== TRAES_3BF152900030CFD_c1 (RRM domain-containing protein), Triticum aestivum ==

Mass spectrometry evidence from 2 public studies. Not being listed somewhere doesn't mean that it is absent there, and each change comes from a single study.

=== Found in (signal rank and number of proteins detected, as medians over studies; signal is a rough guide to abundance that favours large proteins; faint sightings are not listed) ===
root  #2000 of 6100 (1 study)
leaf  #2500 of 4100 (1 study)

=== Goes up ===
drought (20% PEG-6000, 8 days) vs control — leaves of hydroponically grown wheat seedlings (cultivar Leningradskaya 6) — 1.7× (n=3)